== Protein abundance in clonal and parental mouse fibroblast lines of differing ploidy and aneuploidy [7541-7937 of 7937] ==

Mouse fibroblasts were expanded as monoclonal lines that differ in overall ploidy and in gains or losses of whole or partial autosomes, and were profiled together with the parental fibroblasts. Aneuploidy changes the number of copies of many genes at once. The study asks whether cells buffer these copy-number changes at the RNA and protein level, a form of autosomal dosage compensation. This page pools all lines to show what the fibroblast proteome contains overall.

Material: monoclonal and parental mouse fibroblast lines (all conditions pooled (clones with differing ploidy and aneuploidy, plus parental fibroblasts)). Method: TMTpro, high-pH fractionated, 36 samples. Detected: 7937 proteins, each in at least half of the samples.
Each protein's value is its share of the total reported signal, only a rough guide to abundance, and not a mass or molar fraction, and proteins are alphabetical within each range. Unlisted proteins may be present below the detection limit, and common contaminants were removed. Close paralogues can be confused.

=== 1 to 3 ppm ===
Abhd17a (Alpha/beta hydrolase domain-containing protein 17A); Actr5 (Actin-related protein 5); Adam8 (Disintegrin and metalloproteinase domain-containing protein 8); Alox5 (Polyunsaturated fatty acid 5-lipoxygenase); Aox1 (aldehyde oxidase); Arel1 (HECT-type E3 ubiquitin transferase); Arl14ep (ARL14 effector protein); Atp6v1c2 (V-type proton ATPase subunit C 2); Bbs5 (BBSome complex member BBS5); Borcs7 (BLOC-1-related complex subunit 7); Cacna1c (Voltage-dependent L-type calcium channel subunit alpha).
Ccdc136 (submitted name: Coiled-coil domain containing 136); Ccne1 (submitted name: Cyclin E1); Cdc45 (Cell division control protein 45 homolog); Cenpf (submitted name: Centromere protein F); Cep164 (submitted name: Centrosomal protein 164); Cep78 (Centrosomal protein of 78 kDa); Ces2e (Pyrethroid hydrolase Ces2e); Clcn6 (Chloride channel protein); Clec14a (C-type lectin domain family 14 member A); Cln3 (Battenin); Col7a1 (Collagen alpha-1(VII) chain).
Comp (submitted name: Comp protein); Cyp4f17 (submitted name: Cytochrome P450, family 4, subfamily f, polypeptide 17); Dagla (Diacylglycerol lipase-alpha); Dapp1 (Dual adapter for phosphotyrosine and 3-phosphotyrosine and 3-phosphoinositide); Dennd1b (DENN domain-containing protein 1B); Dhx32 (Putative pre-mRNA-splicing factor ATP-dependent RNA helicase DHX32); Dync2i2 (Cytoplasmic dynein 2 intermediate chain 2); Ehhadh (Peroxisomal bifunctional enzyme); Entpd6 (Ectonucleoside triphosphate diphosphohydrolase 6); Ephb6 (Ephrin type-B receptor 6); Fam13c (Protein FAM13C).
Fam219a (submitted name: 2310028H24Rik protein); Fastk (submitted name: Fas-activated serine/threonine kinase); Flt4 (Vascular endothelial growth factor receptor 3); Fv1 (Friend virus susceptibility protein 1); Fxyd5 (FXYD domain-containing ion transport regulator); Fzr1 (Anaphase-promoting complex subunit 4-like WD40 domain-containing protein); Gabpb2 (GA-binding protein subunit beta-2); Gap43 (Neuromodulin); Gask1b (Golgi-associated kinase 1B); Gatad1 (GATA zinc finger domain-containing protein 1); Gatm (Glycine amidinotransferase, mitochondrial).
Gbp3 (Guanylate-binding protein 3); Glcci1 (submitted name: Glucocorticoid induced transcript 1); Gm49391 (submitted name: Predicted gene, 49391); Gm7072 (submitted name: Predicted gene 7072); Gpatch2 (G patch domain-containing protein 2); Gsta3 (Glutathione S-transferase A3); Hecw2 (E3 ubiquitin-protein ligase HECW2); Hgf (Hepatocyte growth factor); Hps3 (Hermansky-Pudlak syndrome 3 protein homolog); Htra1 (Serine protease HTRA1); Ift80 (Intraflagellar transport protein 80 homolog).
Il13ra1 (Interleukin-13 receptor subunit alpha-1); Ing4 (Inhibitor of growth protein 4); Ing5 (Inhibitor of growth protein 5); Inpp5e (Inositol polyphosphate-related phosphatase domain-containing protein); Irgm2 (Immunity-related GTPase family M protein 2); Irx5 (submitted name: Iroquois homeobox 5); Itga7 (submitted name: Integrin alpha 7); Klhl13 (Kelch-like protein 13); Lin9 (submitted name: Protein lin-9 homolog); Lipe (Hormone-sensitive lipase); Lrp5 (Low-density lipoprotein receptor-related protein).
Map4k2 (Mitogen-activated protein kinase kinase kinase kinase 2); Mex3c (RNA-binding E3 ubiquitin-protein ligase MEX3C); Mgmt (Methylated-DNA--protein-cysteine methyltransferase); Midn (Midnolin); Mier2 (Mesoderm induction early response protein 2); Mx2 (Interferon-induced GTP-binding protein Mx2); Myh11 (Myosin-11); Myh13 (submitted name: Myosin, heavy polypeptide 13, skeletal muscle); Myo1a (Unconventional myosin-Ia); Ncoa3 (Nuclear receptor coactivator); Nrg1 (Pro-neuregulin-1, membrane-bound isoform).
Nthl1 (Endonuclease III-like protein 1); Otud7a (OTU domain-containing protein 7A); P2rx5 (P2X purinoceptor 5); Paip2b (submitted name: Poly(A) binding protein interacting protein 2B); Pard3b (Partitioning defective 3 homolog B); Pcdhga6 (submitted name: Protocadherin gamma A6); Pfkfb4 (6-phosphofructo-2-kinase/fructose-2,6-bisphosphatase 4); Pirb (submitted name: PIRB1); Pitpnm2 (Membrane-associated phosphatidylinositol transfer protein 2); Pkmyt1 (Membrane-associated tyrosine- and threonine-specific cdc2-inhibitory kinase); Plcl1 (Inactive phospholipase C-like protein 1).
Plekhm3 (Pleckstrin homology domain-containing family M member 3); Pnpla2 (Patatin-like phospholipase domain-containing protein 2); Pot1 (Protection of telomeres protein 1); Prmt9 (submitted name: Protein arginine methyltransferase 9); Prpf40b (submitted name: Pre-mRNA processing factor 40B); Prxl2b (Prostamide/prostaglandin F synthase); Ptpre (Receptor-type tyrosine-protein phosphatase); Pxmp4 (Peroxisomal membrane protein 4); Q61709 (RNA-directed DNA polymerase); Rab29 (Ras-related protein Rab); Recql5 (ATP-dependent DNA helicase Q5).
Rhbdd2 (Rhomboid domain-containing protein 2); Rhoq (Rho-related GTP-binding protein RhoQ); Rnf145 (RING finger protein 145); Romo1 (Reactive oxygen species modulator 1); Rpain (submitted name: RPA interacting protein alpha); Rsbn1l (submitted name: Round spermatid basic protein 1-like); Rtl8c (submitted name: Cxx1c protein); Rusc2 (submitted name: RUN and SH3 domain containing 2); Samd14 (Sterile alpha motif domain-containing protein 14); Sat2 (Thialysine N-epsilon-acetyltransferase); Sh3gl3 (submitted name: SH3-domain GRB2-like 3).
Ska3 (SKA complex subunit 3); Skap2 (Src kinase-associated phosphoprotein 2); Slx4 (Structure-specific endonuclease subunit SLX4); Smim1 (Small integral membrane protein 1); Smpd3 (Sphingomyelin phosphodiesterase 3); Sorl1 (Sortilin-related receptor); Sptb (Spectrin beta chain); Stard4 (submitted name: StAR-related lipid transfer (START) domain containing 4); Tbc1d2 (TBC1 domain family member 2A); Tbc1d22b (submitted name: TBC1 domain family, member 22B); Tex2 (Testis-expressed protein 2).
TIAM2 (submitted name: TIAM2); Ticam1 (TIR domain-containing adapter molecule 1); Tlr7 (submitted name: Tlr7 protein); Tmcc3 (Transmembrane and coiled-coil domain protein 3); Tmem50b (Transmembrane protein 50B); Tnfrsf12a (Tumor necrosis factor receptor superfamily member 12A); Tsku (Tsukushi); Tstd2 (Thiosulfate sulfurtransferase/rhodanese-like domain-containing protein 2); Tti1 (TELO2-interacting protein 1 homolog); Usb1 (U6 snRNA phosphodiesterase); Usf2 (Upstream stimulatory factor 2).
Usp20 (Ubiquitin carboxyl-terminal hydrolase 20); Wdr41 (submitted name: WD repeat domain 41); Wdr89 (WD repeat-containing protein 89); Zfp319 (C2H2-type domain-containing protein); Zfp362 (submitted name: Zinc finger protein 362); Znf451 (E3 SUMO-protein ligase ZNF451).

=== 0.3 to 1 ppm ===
2410004B18Rik (submitted name: RIKEN cDNA 2410004B18 gene); A1E2B8 (submitted name: Inducible heat shock protein 70); Aarsd1 (Alanyl-tRNA editing protein Aarsd1); Abcc3 (ATP-binding cassette sub-family C member 3); Abl2 (Tyrosine-protein kinase); Adamts5 (A disintegrin and metalloproteinase with thrombospondin motifs 5); Adamtsl1 (submitted name: ADAMTS-like 1); Adat1 (tRNA-specific adenosine deaminase 1).
Adgrg6 (submitted name: Adhesion G protein-coupled receptor G6); Agrn (Agrin); Ahi1 (submitted name: Abelson helper integration site 1); Ajuba (LIM domain-containing protein ajuba); Aldh3a1 (Aldehyde dehydrogenase); Als2 (Alsin); Ammecr1 (Nuclear protein AMMECR1); Apbb1 (submitted name: Amyloid beta (A4) precursor protein-binding, family B, member 1).
Apex2 (DNA-(apurinic or apyrimidinic site) endonuclease 2); Apol10b (submitted name: Apolipoprotein L 10B); Arrb1 (Beta-arrestin-1); Ash1l (Histone-lysine N-methyltransferase ASH1L); Asxl2 (submitted name: Asxl2 protein); Atp1a3 (Sodium/potassium-transporting ATPase subunit alpha); Axin1 (Axin-1); B4galt5 (Beta-1,4-galactosyltransferase 5).
Bbs4 (submitted name: Bardet-Biedl syndrome 4 (Human)); Bcl6 (BCL6 transcription repressor); Bin2 (submitted name: Bridging integrator 2); Boc (submitted name: Biregional cell adhesion molecule-related/down-regulated by oncogenes (Cdon) binding protein); Brip1 (Fanconi anemia group J protein homolog); Btk (Tyrosine-protein kinase BTK); Cables1 (Cyclin N-terminal domain-containing protein); Ccdc88b (submitted name: Coiled-coil domain containing 88B).
Cd302 (CD302 antigen); Cd99l2 (CD99 antigen-like protein 2); Cdca3 (Cell division cycle-associated protein 3); Cdca7l (Cell division cycle-associated 7-like protein); Cdyl2 (Chromo domain-containing protein); Cenpe (Centromere-associated protein E); Cenpl (Centromere protein L); Cenpo (Centromere protein O).
Cenpq (Centromere protein Q); Ces2c (Acylcarnitine hydrolase); Clcn3 (Chloride channel protein); Cntf (Ciliary neurotrophic factor); Col4a5 (submitted name: Col4a5 protein); Coq10b (Coenzyme Q-binding protein COQ10 homolog B, mitochondrial); Crls1 (Cardiolipin synthase (CMP-forming)); Cry2 (Cryptochrome-2).
Csf1r (Macrophage colony-stimulating factor 1 receptor); Cyp2w1 (Cytochrome P450 2W1); D3Ertd751e (UPF0462 protein C4orf33 homolog); Dennd2a (DENN domain-containing protein 2A); Dgcr6 (submitted name: DiGeorge syndrome critical region gene 6); Dixdc1 (Dixin); Dmpk (Myotonin-protein kinase); Dvl1 (Segment polarity protein dishevelled homolog DVL-1).
E9Q683 (submitted name: Calcium channel, voltage-dependent, alpha 2/delta subunit 2); Eef1a2 (Elongation factor 1-alpha 2); Efcab7 (EF-hand calcium-binding domain-containing protein 7); Egfl6 (Epidermal growth factor-like protein 6); Eif2ak1 (Eukaryotic translation initiation factor 2-alpha kinase 1); Elk3 (ETS domain-containing protein Elk-3); Eps8l2 (Epidermal growth factor receptor kinase substrate 8-like protein 2); Erc2 (submitted name: ELKS/RAB6-interacting/CAST family member 2).
Fam117a (Protein FAM117A); Fam118a (Protein FAM118A); Fbxl12 (submitted name: F-box and leucine-rich repeat protein 12); Fgfr2 (Fibroblast growth factor receptor); Fgl2 (submitted name: Fibrinogen-like protein); Flcn (Folliculin); Foxn3 (Forkhead box protein N3); Foxo3 (Forkhead box protein O3).
Galnt12 (Polypeptide N-acetylgalactosaminyltransferase 12); Gas8 (Dynein regulatory complex subunit 4); Gemin8 (Gem-associated protein 8); Gfod1 (Glucose-fructose oxidoreductase domain-containing protein 1); Ghr (Growth hormone receptor); Gli1 (Zinc finger protein GLI1); Gm49486 (Galectin); Gmfg (Glia maturation factor).
Gpbp1 (Vasculin); Gstcd (Glutathione S-transferase C-terminal domain-containing protein); Gstm4 (Glutathione S-transferase Mu 4); Gvin1 (submitted name: GTPase, very large interferon inducible 1); Hcfc2 (Host cell factor 2); Heg1 (Protein HEG homolog 1); Hoxb9 (Homeobox protein Hox-B9); Hspa12b (Heat shock 70 kDa protein 12B).
Ifnar2 (Interferon alpha/beta receptor 2); Igfbp6 (Insulin-like growth factor-binding protein 6); Irs2 (Insulin receptor substrate 2); Itga10 (submitted name: Integrin, alpha 10); Kank1 (KN motif and ankyrin repeat domains 1); Kat6a (Histone acetyltransferase); Kctd12b (submitted name: Potassium channel tetramerisation domain containing 12b); Kctd2 (submitted name: Potassium channel tetramerisation domain containing 2).
Kctd3 (BTB/POZ domain-containing protein KCTD3); Kif26b (Kinesin-like protein KIF26B); Lama2 (Laminin subunit alpha-2); Limk1 (LIM domain kinase 1); Lrrc25 (Leucine-rich repeat-containing protein 25); Lyrm9 (LYR motif-containing protein 9); Madd (MAP kinase-activating death domain protein); Magea3 (submitted name: Magea3 protein).
Magea9 (submitted name: MAGE family member A9); Maob (Amine oxidase [flavin-containing] B); Mapkapk3 (MAP kinase-activated protein kinase 3); Mark4 (MAP/microtubule affinity-regulating kinase 4); Mast2 (non-specific serine/threonine protein kinase); Mbd1 (submitted name: Methyl-CpG binding domain protein 1); Mcrs1 (FHA domain-containing protein); Med13l (Mediator of RNA polymerase II transcription subunit 13).
Mela (submitted name: Gag-Pol polyprotein); Mertk (Tyrosine-protein kinase Mer); Mfap3l (Microfibrillar-associated protein 3-like); Mfsd3 (submitted name: Major facilitator superfamily domain containing 3); Mfsd6 (submitted name: Major facilitator superfamily domain containing 6); Mnt (Max-binding protein MNT); Mylk2 (Myosin light chain kinase 2, skeletal/cardiac muscle); Neil1 (Endonuclease 8-like 1).
Nod1 (submitted name: NOD1); Nos1ap (Carboxyl-terminal PDZ ligand of neuronal nitric oxide synthase protein); Nptx1 (Neuronal pentraxin-1); Nrde2 (Nuclear exosome regulator NRDE2); Nt5e (5'-nucleotidase); Nuak1 (NUAK family SNF1-like kinase 1); Osbpl10 (Oxysterol-binding protein-related protein 10); Osbpl6 (Oxysterol-binding protein).
Papolg (Poly(A) polymerase gamma); Pcdhga5 (Cadherin domain-containing protein); Pcdhgc5 (submitted name: Pcdhgc5 protein); Pdcd7 (submitted name: Programmed cell death 7); Phc3 (Polyhomeotic-like protein 3); Phldb3 (submitted name: Pleckstrin homology like domain, family B, member 3); Pias3 (E3 SUMO-protein ligase PIAS3); Plcb1 (1-phosphatidylinositol 4,5-bisphosphate phosphodiesterase beta-1).
Plch2 (Phosphoinositide phospholipase C); Plxdc1 (Plexin domain-containing protein 1); Poll (DNA polymerase lambda); Ppm1d (PPM-type phosphatase domain-containing protein); Ppp1r13b (Apoptosis-stimulating of p53 protein 1); Prdm2 (submitted name: PR domain containing 2, with ZNF domain); Prss23 (Serine protease 23); Ptpdc1 (submitted name: Protein tyrosine phosphatase domain containing 1).
Ptpn18 (Tyrosine-protein phosphatase non-receptor type 18); Pwwp2a (PWWP domain-containing protein 2A); Q8BNX5 (Uncharacterized protein); Q9CQ90 (Uncharacterized protein C9orf85 homolog); Q9CRW3 (UPF0538 protein C2orf76 homolog); Rab3b (Ras-related protein Rab-3B); Rbm12b1 (RNA-binding protein 12B-A); Rc3h2 (Roquin-2).
Rcor2 (REST corepressor 2); Rdh12 (Retinol dehydrogenase 12); Rfx3 (Transcription factor RFX3); Rnf115 (RING-type E3 ubiquitin transferase); Rnf13 (E3 ubiquitin-protein ligase RNF13); Rnf169 (E3 ubiquitin-protein ligase RNF169); Rragb (Ras-related GTP-binding protein); Rrm2b (Ribonucleoside-diphosphate reductase subunit M2 B).
Sass6 (Spindle assembly abnormal protein 6 homolog); Satb2 (DNA-binding protein SATB); Sec16b (Protein transport protein Sec16B); Secisbp2l (submitted name: SECIS binding protein 2-like); Sema3d (Semaphorin-3D); Sergef (Secretion-regulating guanine nucleotide exchange factor); Serpina3n (submitted name: Serine (or cysteine) peptidase inhibitor, clade A, member 3N); Serpinb9b (Serpin domain-containing protein).
Sfmbt2 (submitted name: Scm-like with four mbt domains 2); Sh2b2 (SH2B adapter protein 2); Sh3rf3 (E3 ubiquitin-protein ligase SH3RF3); Shf (submitted name: Src homology 2 domain containing F); Shoc1 (Protein shortage in chiasmata 1 ortholog); Shox2 (Short stature homeobox protein 2); Shroom4 (Protein Shroom4); Slc1a3 (Amino acid transporter).
Slc2a6 (Solute carrier family 2, facilitated glucose transporter member 6); Slc8a2 (Sodium/calcium exchanger 2); Snrnp48 (U11/U12 small nuclear ribonucleoprotein 48 kDa protein); Snx32 (Sorting nexin-32); Ssbp2 (Single-stranded DNA-binding protein 2); Tada1 (Transcriptional adapter 1); Tada2a (Transcriptional adapter 2-alpha); Tcf3 (Transcription factor E2-alpha).
Tctn3 (Tectonic-3); Tgif1 (submitted name: TGFB-induced factor homeobox 1); Tlk1 (Serine/threonine-protein kinase tousled-like 1); Tmcc2 (Transmembrane and coiled-coil domains protein 2); Tnfaip1 (BTB/POZ domain-containing adapter for CUL3-mediated RhoA degradation protein 2); Tnip2 (TNFAIP3-interacting protein 2); Tonsl (Tonsoku-like protein); Trak2 (submitted name: Trafficking protein, kinesin binding 2).
Trmt12 (tRNA wybutosine-synthesizing protein 2 homolog); Ttll1 (Polyglutamylase complex subunit TTLL1); Tubb1 (Tubulin beta-1 chain); U2af1l4 (Splicing factor U2AF 26 kDa subunit); Ubc (submitted name: Ubc protein); Ube2g1 (E2 ubiquitin-conjugating enzyme); Ube2q2 (Ubiquitin-conjugating enzyme E2 Q2); Ubn1 (Ubinuclein-1).
Ubn2 (Ubinuclein-2); Uck1 (Uridine-cytidine kinase); Usp31 (ubiquitinyl hydrolase 1); Ust (Uronyl 2-sulfotransferase); Utp14b (submitted name: UTP14, U3 small nucleolar ribonucleoprotein, homolog B (Yeast)); Vps13b (Intermembrane lipid transfer protein VPS13B); Wdcp (WD repeat and coiled-coil-containing protein); Wdr62 (submitted name: WD repeat domain 62).
Yaf2 (YY1-associated factor 2); Zc3h3 (Zinc finger CCCH domain-containing protein 3); Zfp334 (submitted name: Zinc finger protein 334); Zfp512 (Zinc finger protein 512); Zfp808 (submitted name: Zinc finger protein 808); Zfp831 (submitted name: Zinc finger protein 831); Zfta (Zinc finger translocation-associated protein); Znf260 (Zinc finger protein 260).
Znf513 (Zinc finger protein 513).

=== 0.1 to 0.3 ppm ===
A0A0F7DDK0 (Integrin beta); Abcd2 (ATP-binding cassette sub-family D member 2); Akr1c13 (submitted name: MKIAA4014 protein); Anks6 (Ankyrin repeat and SAM domain-containing protein 6); Ano2 (Anoctamin-2); Arhgap30 (Rho GTPase-activating protein 30); Cep43 (Centrosomal protein 43); Cilk1 (Protein kinase domain-containing protein); Dapk1 (Death-associated protein kinase 1); Ddhd1 (submitted name: DDHD domain containing 1); Elf4 (submitted name: Predicted gene, ENSMUSG00000053512); Fam174a (Transmembrane protein 157); Gnaz (Guanine nucleotide-binding protein G(z) subunit alpha); Gon4l (GON-4-like protein); Gpr137b (submitted name: G protein-coupled receptor 137B); Gse1 (Genetic suppressor element 1); Ino80b (INO80 complex subunit B); Jak3 (Tyrosine-protein kinase); Kdm2b (Lysine-specific demethylase 2B); Mfsd12 (Major facilitator superfamily domain-containing protein 12); Mknk2 (MAP kinase-interacting serine/threonine-protein kinase 2); Mlxip (submitted name: MLX interacting protein); Naprt (Nicotinate phosphoribosyltransferase).
Nhsl1 (submitted name: NHS-like 1); Nr2f1 (COUP transcription factor 1); Patj (submitted name: PATJ, crumbs cell polarity complex component); Pbx2 (submitted name: Uncharacterized protein); Prkcb (Protein kinase C beta type); Ptprf (Receptor-type tyrosine-protein phosphatase F); Q3U4N1 (Serine/threonine/tyrosine-interacting protein); Rnf139 (submitted name: Ring finger protein 139); Rps4l (40S ribosomal protein S4); Sema3a (submitted name: Sema domain, Immunoglobulin domain (Ig), Short Basic domain, secreted, (Semaphorin) 3A); Serpina3i (submitted name: Serine (or cysteine) peptidase inhibitor, clade A, member 3I); Slc41a2 (Solute carrier family 41 member 2); Sos2 (Son of sevenless homolog 2); Sptbn4 (Spectrin beta chain); Vwa3a (von Willebrand factor A domain-containing protein 3A); Zbtb45 (Zinc finger and BTB domain-containing protein 45); Zc3h6 (submitted name: Zinc finger CCCH type containing 6); Zfp646 (Zinc finger protein 646); Zmat1 (Zinc finger matrin-type protein 1).